**Rattus norvegicus Grid2 – Glutamate receptor ionotropic, delta-2**

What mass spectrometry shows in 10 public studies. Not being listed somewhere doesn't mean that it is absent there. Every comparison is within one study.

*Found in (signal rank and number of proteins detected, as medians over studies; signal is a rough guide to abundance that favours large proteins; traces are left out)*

* cerebellum molecular layer | no. 300 of 5100 (1 study)
* cerebellar white matter | no. 880 of 4900 (1 study)
* brain | no. 780 of 3700 (4 studies, 380 to 1500)
* spinal cord | no. 2700 of 6200 (3 studies, 110 to 4200)
* neurointermediate lobe of pituitary | no. 3800 of 7300 (2 studies, 2800 to 4800)